== Protein abundance in liver of high-fat-diet-fed male C57BL/6N mice given vehicle [1-334 of 4345] ==

Adult male C57BL/6N mice were fed a high-fat diet (60% of calories from fat) for eight weeks. They stayed on the diet and received oral vehicle for a further four weeks before whole liver was collected. These animals were the obese, steatotic controls in a study of an inhibitor of mitochondrial transcription.

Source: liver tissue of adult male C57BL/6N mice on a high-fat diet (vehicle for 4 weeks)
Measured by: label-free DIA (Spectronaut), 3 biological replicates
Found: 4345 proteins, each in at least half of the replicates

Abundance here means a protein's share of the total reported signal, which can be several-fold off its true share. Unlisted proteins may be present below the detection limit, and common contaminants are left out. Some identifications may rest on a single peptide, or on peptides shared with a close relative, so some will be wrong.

Hbb-b1 (Hemoglobin subunit beta-1) [P02088]: 6.8%; Hbb-bs (Beta-globin) [A8DUK4]: 2.4%; Fabp1 (Fatty acid-binding protein, liver) [P12710]: 2.3%; Hba (Hemoglobin subunit alpha) [P01942]: 2%; Bhmt (Betaine--homocysteine S-methyltransferase 1) [O35490]: 1.1%; Aldob (Fructose-bisphosphate aldolase B) [Q91Y97]: 1%; Adh1 (Alcohol dehydrogenase 1) [P00329]: 1%; Gsta3 (Glutathione S-transferase A3) [P30115]: 0.99%; Ass1 (Argininosuccinate synthase) [P16460]: 0.9%; Ca3 (Carbonic anhydrase 3) [P16015]: 0.82%; Atp5f1b (ATP synthase F(1) complex catalytic subunit beta, mitochondrial) [P56480]: 0.76%; Hmgcs2 (Hydroxymethylglutaryl-CoA synthase, mitochondrial) [P54869]: 0.75%; Cps1 (Carbamoyl-phosphate synthase [ammonia], mitochondrial) [Q8C196]: 0.72%.
Atp5f1a (ATP synthase F(1) complex subunit alpha, mitochondrial) [Q03265]: 0.67%; Ahcy (Adenosylhomocysteinase) [P50247]: 0.65%; Scp2 (Sterol carrier protein 2) [P32020]: 0.64%; Sod1 (Superoxide dismutase [Cu-Zn]) [P08228]: 0.63%; Sord (Sorbitol dehydrogenase) [Q64442]: 0.6%; Actb (Actin, cytoplasmic 1) [P60710]: 0.59%; Akr1c6 (Estradiol 17 beta-dehydrogenase 5) [P70694]: 0.59%; H4c1 (Histone H4) [P62806]: 0.58%; Gapdh (Glyceraldehyde-3-phosphate dehydrogenase) [P16858]: 0.58%; Aldh2 (Aldehyde dehydrogenase, mitochondrial) [P47738]: 0.55%; Gstp1 (Glutathione S-transferase P 1) [P19157]: 0.54%; Gm11214 [V9GX06]: 0.52%; Acaa2 (3-ketoacyl-CoA thiolase, mitochondrial) [Q8BWT1]: 0.5%.
Alb (Albumin) [P07724]: 0.48%; Hba-a1 (Alpha globin 1) [Q91VB8]: 0.48%; Eef1a1 (Elongation factor 1-alpha 1) [P10126]: 0.47%; Arg1 (Arginase-1) [Q61176]: 0.47%; Prdx1 (Peroxiredoxin-1) [P35700]: 0.44%; Fbp1 (Fructose-1,6-bisphosphatase 1) [Q9QXD6]: 0.44%; H2ax (Histone H2AX) [P27661]: 0.43%; H2bc14/H2bc9/H2bc18/… (Histone H2B type 1-M) [P10854]: 0.41%; Ddt (D-dopachrome decarboxylase) [O35215]: 0.4%; Rgn (Regucalcin) [Q64374]: 0.39%; Aldh1a1 (Aldehyde dehydrogenase 1A1) [P24549]: 0.39%; Cyb5a (Cytochrome b5) [P56395]: 0.38%; Cat (Catalase) [P24270]: 0.37%.
Gstm1 (Glutathione S-transferase Mu 1) [P10649]: 0.36%; Prdx6 (Peroxiredoxin-6) [Q6GT24]: 0.36%; Glud1 (Glutamate dehydrogenase 1, mitochondrial) [P26443]: 0.35%; Rida (2-iminobutanoate/2-iminopropanoate deaminase) [P52760]: 0.34%; Gstm2 (Glutathione S-transferase Mu 2) [P15626]: 0.33%; Rps27a (Ubiquitin-ribosomal protein eS31 fusion protein) [P62983]: 0.33%; Cad (Multifunctional protein CAD) [B2RQC6]: 0.32%; Mat1a (S-adenosylmethionine synthase isoform type-1) [Q91X83]: 0.32%; Ldha (L-lactate dehydrogenase A chain) [P06151]: 0.31%; H1-4 (Histone H1.4) [P43274]: 0.3%; Got2 (Aspartate aminotransferase, mitochondrial) [P05202]: 0.28%; Aldh1l1 (Cytosolic 10-formyltetrahydrofolate dehydrogenase) [Q8R0Y6]: 0.28%; Dbi (Acyl-CoA-binding protein) [P31786]: 0.28%.
H1-3 (Histone H1.3) [P43277]: 0.27%; Cox5a (Cytochrome c oxidase subunit 5A, mitochondrial) [P12787]: 0.27%; Mup17 (Major urinary protein 17) [B5X0G2]: 0.27%; Mgst1 (Microsomal glutathione S-transferase 1) [Q91VS7]: 0.27%; Gnmt (Glycine N-methyltransferase) [Q9QXF8]: 0.26%; Eno1 (Alpha-enolase) [P17182]: 0.26%; Gstz1 (Maleylacetoacetate isomerase) [A0A1Y7VJZ2]: 0.25%; Ppia (Peptidyl-prolyl cis-trans isomerase A) [P17742]: 0.24%; Etfb (Electron transfer flavoprotein subunit beta) [Q9DCW4]: 0.24%; Ces3a (Carboxylesterase 3A) [Q63880]: 0.24%; Mtco2 (Cytochrome c oxidase subunit 2) [P00405]: 0.24%; Mdh1 (Malate dehydrogenase, cytoplasmic) [P14152]: 0.23%; Hspe1 (10 kDa heat shock protein, mitochondrial) [Q64433]: 0.23%.
Slc25a5 (ADP/ATP translocase 2) [P51881]: 0.23%; Gpd1 (Glycerol-3-phosphate dehydrogenase [NAD(+)], cytoplasmic) [P13707]: 0.22%; Tkfc (Triokinase/FMN cyclase) [Q8VC30]: 0.22%; Hpd (4-hydroxyphenylpyruvate dioxygenase) [P49429]: 0.22%; Uox (Uricase) [P25688]: 0.22%; Otc (Ornithine transcarbamylase, mitochondrial) [P11725]: 0.22%; Ces3b (Carboxylesterase 3B) [Q8VCU1]: 0.22%; Hsp90ab1 (Heat shock protein HSP 90-beta) [P11499]: 0.21%; Fah (Fumarylacetoacetase) [P35505]: 0.21%; Apoa1 (Apolipoprotein A-I) [Q00623]: 0.21%; Ces1c (Carboxylesterase 1C) [P23953]: 0.21%; P4hb (Protein disulfide-isomerase) [P09103]: 0.21%; Glo1 (Lactoylglutathione lyase) [Q9CPU0]: 0.21%.
Hadh (Hydroxyacyl-coenzyme A dehydrogenase, mitochondrial) [Q61425]: 0.21%; Pcx (Pyruvate carboxylase) [E9QPD7]: 0.2%; Hspa8 (Heat shock cognate 71 kDa protein) [P63017]: 0.2%; Idh1 (Isocitrate dehydrogenase [NADP] cytoplasmic) [O88844]: 0.2%; Aldh6a1 (Methylmalonate-semialdehyde/malonate-semialdehyde dehydrogenase [acylating], mitochondrial) [Q9EQ20]: 0.2%; H3c1 (Histone H3.1) [P68433]: 0.2%; Pgk1 (Phosphoglycerate kinase 1) [P09411]: 0.19%; Abhd14b (Putative protein-lysine deacylase ABHD14B) [E9QN99]: 0.19%; Grhpr (Glyoxylate reductase/hydroxypyruvate reductase) [Q91Z53]: 0.19%; Cyp2d10 (Cytochrome P450 2D10) [P24456]: 0.19%; Adk (Adenosine kinase) [P55264]: 0.19%; Glul (Glutamine synthetase) [P15105]: 0.18%; Etfa (Electron transfer flavoprotein subunit alpha, mitochondrial) [Q99LC5]: 0.18%.
Selenbp2 (Selenium-binding protein 2) [Q63836]: 0.18%; Krt19 (Keratin, type I cytoskeletal 19) [P19001]: 0.18%; Decr1 (2,4-dienoyl-CoA reductase [(3E)-enoyl-CoA-producing], mitochondrial) [Q9CQ62]: 0.18%; Asb6 (Ankyrin repeat and SOCS box protein 6) [Q91ZU1]: 0.18%; Acox1 (Peroxisomal acyl-coenzyme A oxidase 1) [Q9R0H0]: 0.18%; Hsp90b1 (Endoplasmin) [P08113]: 0.17%; Pgrmc1 (Membrane-associated progesterone receptor component 1) [O55022]: 0.17%; Mup2 (Major urinary protein 2) [P11589]: 0.17%; Acat1 (Acetyl-CoA acetyltransferase, mitochondrial) [Q8QZT1]: 0.16%; Tenm1 (Teneurin-1) [Q9WTS4]: 0.16%; Ephx2 (Bifunctional epoxide hydrolase 2) [P34914]: 0.16%; Aldoa (Fructose-bisphosphate aldolase A) [P05064]: 0.16%; Ugt1a9 (UDP-glucuronosyltransferase 1A9) [Q62452]: 0.16%.
Cyp2e1 (Cytochrome P450 2E1) [Q05421]: 0.16%; Krt18 (Keratin, type I cytoskeletal 18) [P05784]: 0.16%; Pdia3 (Protein disulfide-isomerase A3) [P27773]: 0.16%; Mif (Macrophage migration inhibitory factor) [P34884]: 0.16%; Haao (3-hydroxyanthranilate 3,4-dioxygenase) [Q78JT3]: 0.16%; Hmgcs1 (Hydroxymethylglutaryl-CoA synthase, cytoplasmic) [Q8JZK9]: 0.16%; Hadhb (Trifunctional enzyme subunit beta, mitochondrial) [Q99JY0]: 0.16%; Cox4i1 (Cytochrome c oxidase subunit 4 isoform 1, mitochondrial) [P19783]: 0.15%; Hadha (Trifunctional enzyme subunit alpha, mitochondrial) [Q8BMS1]: 0.15%; Tkt (Transketolase) [P40142]: 0.15%; Pygl (Glycogen phosphorylase, liver form) [Q9ET01]: 0.15%; Got1 (Aspartate aminotransferase, cytoplasmic) [P05201]: 0.15%; Mdh2 (Malate dehydrogenase, mitochondrial) [P08249]: 0.14%.
Acaa1a (3-ketoacyl-CoA thiolase A, peroxisomal) [Q921H8]: 0.14%; Bdh1 (D-beta-hydroxybutyrate dehydrogenase, mitochondrial) [Q80XN0]: 0.14%; Asl (Argininosuccinate lyase) [Q91YI0]: 0.14%; Hspa5 (Endoplasmic reticulum chaperone BiP) [P20029]: 0.14%; Hoga1 (4-hydroxy-2-oxoglutarate aldolase, mitochondrial) [Q9DCU9]: 0.14%; Etfdh (Electron transfer flavoprotein-ubiquinone oxidoreductase, mitochondrial) [Q921G7]: 0.14%; Eef1g (Elongation factor 1-gamma) [Q9D8N0]: 0.14%; Cox5b (Cytochrome c oxidase subunit 5B, mitochondrial) [P19536]: 0.14%; Sardh (Sarcosine dehydrogenase, mitochondrial) [Q99LB7]: 0.13%; Ndufs2 (NADH dehydrogenase [ubiquinone] iron-sulfur protein 2, mitochondrial) [Q91WD5]: 0.13%; Hsd17b10 (3-hydroxyacyl-CoA dehydrogenase type-2) [Q99N15]: 0.13%; Aldh4a1 (Delta-1-pyrroline-5-carboxylate dehydrogenase, mitochondrial) [Q8CHT0]: 0.13%; Acat2 (Acetyl-CoA acetyltransferase, cytosolic) [Q8CAY6]: 0.13%.
Hnrnpa2b1 (Heterogeneous nuclear ribonucleoproteins A2/B1) [O88569]: 0.13%; Hspd1 (60 kDa heat shock protein, mitochondrial) [P63038]: 0.13%; Ndrg2 (Protein NDRG2) [Q9QYG0]: 0.13%; Slc27a2 (Long-chain fatty acid transport protein 2) [O35488]: 0.13%; Calr (Calreticulin) [P14211]: 0.13%; Ugt2b5 (UDP-glucuronosyltransferase) [Q8K169]: 0.13%; Tuba4a (Tubulin alpha-4A chain) [P68368]: 0.12%; Krt8 (Keratin, type II cytoskeletal 8) [P11679]: 0.12%; Txn (Thioredoxin) [P10639]: 0.12%; Inmt (Indolethylamine N-methyltransferase) [P40936]: 0.12%; Fau (Ubiquitin-like FUBI-ribosomal protein eS30 fusion protein) [P62862]: 0.12%; Msh6 (DNA mismatch repair protein Msh6) [P54276]: 0.12%; Ces1d (Carboxylesterase 1D) [Q8VCT4]: 0.12%.
Cox6c (Cytochrome c oxidase subunit 6C) [Q9CPQ1]: 0.12%; Acsl5 (Long-chain-fatty-acid--CoA ligase 5) [Q8JZR0]: 0.12%; Pah (Phenylalanine-4-hydroxylase) [P16331]: 0.12%; Scrn3 (Secernin-3) [Q3TMH2]: 0.12%; Aldh9a1 (4-trimethylaminobutyraldehyde dehydrogenase) [Q9JLJ2]: 0.12%; Apoe (Apolipoprotein E) [P08226]: 0.11%; Prdx5 (Peroxiredoxin-5, mitochondrial) [P99029]: 0.11%; Adh5 (Alcohol dehydrogenase class-3) [P28474]: 0.11%; Sigmar1 (Sigma non-opioid intracellular receptor 1) [O55242]: 0.11%; Cyb5r3 (NADH-cytochrome b5 reductase 3) [Q9DCN2]: 0.11%; Rdh7 (Retinol dehydrogenase 7) [O88451]: 0.11%; Dmgdh (Dimethylglycine dehydrogenase, mitochondrial) [Q9DBT9]: 0.11%; Park7 (Parkinson disease protein 7 homolog) [Q99LX0]: 0.11%.
Gpx1 (Glutathione peroxidase 1) [P11352]: 0.11%; Cs (Citrate synthase, mitochondrial) [Q9CZU6]: 0.11%; Rps4x (Small ribosomal subunit protein eS4) [P62702]: 0.11%; Cyc1 (Cytochrome c1, heme protein, mitochondrial) [Q9D0M3]: 0.11%; Mthfd1 (C-1-tetrahydrofolate synthase, cytoplasmic) [Q922D8]: 0.11%; Acaa1b (3-ketoacyl-CoA thiolase B, peroxisomal) [Q8VCH0]: 0.11%; Acsl1 (Long-chain-fatty-acid--CoA ligase 1) [P41216]: 0.11%; Rps25 (Small ribosomal subunit protein eS25) [P62852]: 0.1%; Ugp2 (UTP--glucose-1-phosphate uridylyltransferase) [Q91ZJ5]: 0.1%; Atp5pd (ATP synthase peripheral stalk subunit d, mitochondrial) [Q9DCX2]: 0.1%; Gcdh (Glutaryl-CoA dehydrogenase, mitochondrial) [Q60759]: 0.1%; Rplp2 (Large ribosomal subunit protein P2) [P99027]: 0.1%; Tpi1 (Triosephosphate isomerase) [P17751]: 0.1%.
Lap3 (Cytosol aminopeptidase) [Q9CPY7]: 0.1%; Shmt2 (Serine hydroxymethyltransferase, mitochondrial) [Q9CZN7]: 0.1%; Acta2/Actg2 (Actin, aortic smooth muscle) [P62737]: 0.1%; Bphl (Serine hydrolase BPHL) [Q8R164]: 0.1%; Hspa9 (Stress-70 protein, mitochondrial) [P38647]: 0.1%; Acsf2 (Medium-chain acyl-CoA ligase ACSF2, mitochondrial) [Q8VCW8]: 0.1%; Sdhb (Succinate dehydrogenase [ubiquinone] iron-sulfur subunit, mitochondrial) [Q9CQA3]: 0.1%; Acadl (Long-chain specific acyl-CoA dehydrogenase, mitochondrial) [P51174]: 0.1%; Q91V76 (Ester hydrolase C11orf54 homolog): 0.1%; Hsd17b4 (Peroxisomal multifunctional enzyme type 2) [P51660]: 0.099%; Tf (Serotransferrin) [Q921I1]: 0.099%; Nipsnap1 (Protein NipSnap homolog 1) [O55125]: 0.099%; Nme1 (Nucleoside diphosphate kinase A) [P15532]: 0.099%.
Rps18 (Small ribosomal subunit protein uS13) [P62270]: 0.098%; Hmgcl (Hydroxymethylglutaryl-CoA lyase, mitochondrial) [P38060]: 0.098%; Calm1/Calm2/Calm3 (Calmodulin-1) [P0DP26]: 0.098%; Mtatp8 (ATP synthase F(0) complex subunit 8) [P03930]: 0.097%; Sult2a8 (Sulfotransferase 2A8) [Q8BGL3]: 0.096%; Eci1 (Enoyl-CoA delta isomerase 1, mitochondrial) [P42125]: 0.095%; Reep6 (Receptor expression-enhancing protein 6) [Q9JM62]: 0.095%; H2ac20/Hist2h2aa1 (Histone H2A type 2-C) [Q64523]: 0.095%; Gpt (Alanine aminotransferase 1) [Q8QZR5]: 0.095%; Aox3 (Aldehyde oxidase 3) [G3X982]: 0.094%; Echs1 (Enoyl-CoA hydratase, mitochondrial) [Q8BH95]: 0.094%; Khsrp (Far upstream element-binding protein 2) [Q3U0V1]: 0.094%; Rps9 (Small ribosomal subunit protein uS4) [Q6ZWN5]: 0.094%.
Urah (5-hydroxyisourate hydrolase) [Q9CRB3]: 0.094%; Tubb4b (Tubulin beta-4B chain) [P68372]: 0.093%; Uroc1 (Urocanate hydratase) [Q8VC12]: 0.093%; Suclg1 (Succinate--CoA ligase [ADP/GDP-forming] subunit alpha, mitochondrial) [Q9WUM5]: 0.092%; Anxa5 (Annexin A5) [P48036]: 0.092%; Aco2 (Aconitate hydratase, mitochondrial) [Q99KI0]: 0.091%; Tst (Thiosulfate sulfurtransferase) [P52196]: 0.091%; Slc25a12 (Electrogenic aspartate/glutamate antiporter SLC25A12, mitochondrial) [Q8BH59]: 0.091%; Ywhaz (14-3-3 protein zeta/delta) [P63101]: 0.091%; Sec14l2 (SEC14-like protein 2) [Q99J08]: 0.09%; Acadm (Medium-chain specific acyl-CoA dehydrogenase, mitochondrial) [P45952]: 0.09%; Nudt19 (Acyl-coenzyme A diphosphatase NUDT19) [P11930]: 0.09%; Rps3 (Small ribosomal subunit protein uS3) [P62908]: 0.089%.
Cox6b1 (Cytochrome c oxidase subunit 6B1) [P56391]: 0.088%; Pgm1 (Phosphoglucomutase-1) [Q9D0F9]: 0.087%; Uqcrc1 (Cytochrome b-c1 complex subunit 1, mitochondrial) [Q9CZ13]: 0.087%; Pbld1 (Phenazine biosynthesis-like domain-containing protein 1) [Q9DCG6]: 0.087%; Me1 (NADP-dependent malic enzyme) [P06801]: 0.085%; Ttc36 (Tetratricopeptide repeat protein 36) [Q8VBW8]: 0.085%; Cyp2d11 (Cytochrome P450 2D11) [P24457]: 0.084%; Ccl27 (C-C motif chemokine 27) [Q9Z1X0]: 0.084%; Rpl6 (Large ribosomal subunit protein eL6) [P47911]: 0.083%; Pcbd1 (Pterin-4-alpha-carbinolamine dehydratase) [P61458]: 0.083%; Mat2a (S-adenosylmethionine synthase isoform type-2) [Q3THS6]: 0.083%; Sdha (Succinate dehydrogenase [ubiquinone] flavoprotein subunit, mitochondrial) [Q8K2B3]: 0.083%; Ndufa4 (Cytochrome c oxidase subunit NDUFA4) [Q62425]: 0.083%.
Rpl27a (Large ribosomal subunit protein uL15) [P14115]: 0.083%; Khk (Ketohexokinase) [A0A0J9YU79]: 0.082%; Glyat (Glycine N-acyltransferase) [Q91XE0]: 0.082%; Rpl18 (Large ribosomal subunit protein eL18) [P35980]: 0.082%; Ak2 (Adenylate kinase 2, mitochondrial) [Q9WTP6]: 0.081%; Ephb6 (Ephrin type-B receptor 6) [O08644]: 0.081%; Akr1c14 (3-alpha-hydroxysteroid dehydrogenase type 1) [Q91WT7]: 0.08%; Shmt1 (Serine hydroxymethyltransferase, cytosolic) [P50431]: 0.08%; Ehhadh (Peroxisomal bifunctional enzyme) [Q9DBM2]: 0.08%; Aldh8a1 (2-aminomuconic semialdehyde dehydrogenase) [Q8BH00]: 0.08%; Sult1a1 (Sulfotransferase) [E9QNL5]: 0.08%; Serpina1a (Alpha-1-antitrypsin 1-1) [P07758]: 0.079%; Akr1a1 (Aldo-keto reductase family 1 member A1) [Q9JII6]: 0.079%.
Atp5f1c (ATP synthase F(1) complex subunit gamma, mitochondrial) [Q91VR2]: 0.078%; Rdh16 (Retinol dehydrogenase 16) [O54909]: 0.078%; Rrbp1 (Ribosome-binding protein 1) [Q99PL5]: 0.077%; Apoa2 (Apolipoprotein A-II) [P09813]: 0.077%; Ces1f (Carboxylesterase 1F) [Q91WU0]: 0.077%; Aldh7a1 (Alpha-aminoadipic semialdehyde dehydrogenase) [Q9DBF1]: 0.077%; Cyp2c29 (Cytochrome P450 2C29) [Q64458]: 0.077%; Ugt2b36 (UDP-glucuronosyltransferase) [Q3UEP4]: 0.077%; Tmt1b (Thiol S-methyltransferase TMT1B) [Q9DD20]: 0.075%; Tuba1c (Tubulin alpha-1C chain) [P68373]: 0.075%; Mtarc2 (Mitochondrial amidoxime reducing component 2) [Q922Q1]: 0.075%; Rpl19 (Large ribosomal subunit protein eL19) [P84099]: 0.075%; Maob (Amine oxidase [flavin-containing] B) [Q8BW75]: 0.074%.
Suclg2 (Succinate--CoA ligase [GDP-forming] subunit beta, mitochondrial) [Q9Z2I8]: 0.074%; Pklr (Pyruvate kinase) [E9Q509]: 0.074%; Vcp (Transitional endoplasmic reticulum ATPase) [Q01853]: 0.073%; Dld (Dihydrolipoyl dehydrogenase, mitochondrial) [O08749]: 0.073%; Rps19 (Small ribosomal subunit protein eS19) [Q9CZX8]: 0.073%; Xylb (Xylulose kinase) [Q3TNA1]: 0.072%; H2-D1 (H-2 class I histocompatibility antigen, D-B alpha chain) [P01899]: 0.072%; Cyp2d9 (Cytochrome P450 2D9) [P11714]: 0.072%; Atp5po (ATP synthase peripheral stalk subunit OSCP, mitochondrial) [Q9DB20]: 0.072%; Ppa1 (Inorganic pyrophosphatase) [Q9D819]: 0.071%; Gstt1 (Glutathione S-transferase theta-1) [Q64471]: 0.071%; Atp5mf (ATP synthase F(0) complex subunit f, mitochondrial) [P56135]: 0.071%; Eef2 (Elongation factor 2) [P58252]: 0.071%.
Rttn (Rotatin) [Q8R4Y8]: 0.071%; Aco1 (Cytoplasmic aconitate hydratase) [P28271]: 0.07%; Aass (Alpha-aminoadipic semialdehyde synthase, mitochondrial) [Q99K67]: 0.07%; Cth (Cystathionine gamma-lyase) [Q8VCN5]: 0.07%; Hsd11b1 (11-beta-hydroxysteroid dehydrogenase 1) [P50172]: 0.07%; Uqcrc2 (Cytochrome b-c1 complex subunit 2, mitochondrial) [Q9DB77]: 0.07%; Cyp27a1 (Sterol 26-hydroxylase, mitochondrial) [Q9DBG1]: 0.069%; Psap (Prosaposin) [Q61207]: 0.069%; Vim (Vimentin) [P20152]: 0.069%; Por (NADPH--cytochrome P450 reductase) [P37040]: 0.069%; Acadvl (Very long-chain specific acyl-CoA dehydrogenase, mitochondrial) [P50544]: 0.069%; Qdpr (Dihydropteridine reductase) [Q8BVI4]: 0.068%; Acads (Short-chain specific acyl-CoA dehydrogenase, mitochondrial) [Q07417]: 0.068%.
Rps3a (Small ribosomal subunit protein eS1) [P97351]: 0.068%; Ugt1a1 (UDP-glucuronosyltransferase 1A1) [Q63886]: 0.068%; Pfn1 (Profilin-1) [P62962]: 0.067%; Rpl8 (Large ribosomal subunit protein uL2) [P62918]: 0.067%; Uqcrfs1 (Cytochrome b-c1 complex subunit Rieske, mitochondrial) [Q9CR68]: 0.067%; Rpl7a (Large ribosomal subunit protein eL8) [P12970]: 0.067%; Aadac (Arylacetamide deacetylase) [Q99PG0]: 0.067%; Fmo5 (Flavin-containing monooxygenase 5) [P97872]: 0.066%; Fasn (Fatty acid synthase) [P19096]: 0.066%; Ivd (Isovaleryl-CoA dehydrogenase, mitochondrial) [Q9JHI5]: 0.066%; Gbe1 (1,4-alpha-glucan-branching enzyme) [Q9D6Y9]: 0.066%; Slc25a20 (Mitochondrial carnitine/acylcarnitine carrier protein) [Q9Z2Z6]: 0.066%; Fdx1 (Adrenodoxin, mitochondrial) [P46656]: 0.065%.
Hint1 (Adenosine 5'-monophosphoramidase HINT1) [P70349]: 0.065%; Rpl15 (Large ribosomal subunit protein eL15) [Q9CZM2]: 0.065%; Rps20 (Small ribosomal subunit protein uS10) [P60867]: 0.065%; Hgd (Homogentisate 1,2-dioxygenase) [O09173]: 0.064%; Rpl13 (Large ribosomal subunit protein eL13) [P47963]: 0.064%; Slc25a3 (Solute carrier family 25 member 3) [Q8VEM8]: 0.064%; Atp5pf (ATP synthase peripheral stalk subunit F6, mitochondrial) [P97450]: 0.064%; Eif5a (Eukaryotic translation initiation factor 5A-1) [P63242]: 0.063%; Gulo (L-gulonolactone oxidase) [P58710]: 0.063%; Phb1 (Prohibitin 1) [P67778]: 0.063%; Rpl26 (Large ribosomal subunit protein uL24) [P61255]: 0.062%; Ptms (Parathymosin) [Q9D0J8]: 0.062%; Qprt (Nicotinate-nucleotide pyrophosphorylase [carboxylating]) [Q91X91]: 0.062%.
Ttr (Transthyretin) [P07309]: 0.062%; Ces1 (Liver carboxylesterase 1) [Q8VCC2]: 0.062%; Dlst (Dihydrolipoyllysine-residue succinyltransferase component of 2-oxoglutarate dehydrogenase complex, mitochondrial) [Q9D2G2]: 0.062%; Rpl17 (Large ribosomal subunit protein uL22) [Q9CPR4]: 0.062%; Aldh3a2 (Aldehyde dehydrogenase family 3 member A2) [P47740]: 0.062%; Cryz (Quinone oxidoreductase) [P47199]: 0.062%; Pgam1 (Phosphoglycerate mutase 1) [Q9DBJ1]: 0.061%; Ftcd (Formimidoyltransferase-cyclodeaminase) [Q91XD4]: 0.061%; Rps6 (Small ribosomal subunit protein eS6) [P62754]: 0.061%; Cycs (Cytochrome c, somatic) [P62897]: 0.061%; Cox7a2 (Cytochrome c oxidase subunit 7A2, mitochondrial) [P48771]: 0.061%; Cyp2d26 (Cytochrome P450) [A0A0R4IZY2]: 0.061%; Ugt2a3 (UDP-glucuronosyltransferase 2A3) [Q8BWQ1]: 0.061%.
Atp5mc2 (ATP synthase F(0) complex subunit C2, mitochondrial) [P56383]: 0.061%; Rpl4 (Large ribosomal subunit protein uL4) [Q9D8E6]: 0.061%; Mttp (Microsomal triglyceride transfer protein large subunit) [O08601]: 0.06%; Ugt2b34 (UDP-glucuronosyltransferase) [Q8K154]: 0.06%; Esd (S-formylglutathione hydrolase) [Q9R0P3]: 0.06%; Msra (Mitochondrial peptide methionine sulfoxide reductase) [Q9D6Y7]: 0.06%; Anxa6 (Annexin) [F8WIT2]: 0.06%; Prdx3 (Thioredoxin-dependent peroxide reductase, mitochondrial) [P20108]: 0.06%; Rps13 (Small ribosomal subunit protein uS15) [P62301]: 0.059%; Abat (4-aminobutyrate aminotransferase, mitochondrial) [P61922]: 0.059%; Nudt7 (Peroxisomal coenzyme A diphosphatase NUDT7) [Q99P30]: 0.059%; Rps15a (Small ribosomal subunit protein uS8) [P62245]: 0.059%; Phb2 (Prohibitin-2) [O35129]: 0.059%.
Epb41 (Protein 4.1) [P48193]: 0.058%; Acsm1 (Acyl-coenzyme A synthetase ACSM1, mitochondrial) [Q91VA0]: 0.058%; Rps27l (Small ribosomal subunit protein eS27-like) [Q6ZWY3]: 0.058%; Slc25a13 (Electrogenic aspartate/glutamate antiporter SLC25A13, mitochondrial) [Q9QXX4]: 0.058%; Col1a1 (Collagen alpha-1(I) chain) [P11087]: 0.058%; Amdhd1 (Probable imidazolonepropionase) [Q9DBA8]: 0.058%; Pdha1 (Pyruvate dehydrogenase E1 component subunit alpha, somatic form, mitochondrial) [P35486]: 0.058%; Ssr1 (Translocon-associated protein subunit alpha) [Q9CY50]: 0.057%; Rps14 (Small ribosomal subunit protein uS11) [P62264]: 0.057%.

Blood retained in the liver explains why hemoglobin chains sit at the top. The rest is typical hepatocyte content, led by Fabp1, Bhmt, aldolase B and urea-cycle enzymes, with the ketogenic enzyme Hmgcs2 also prominent.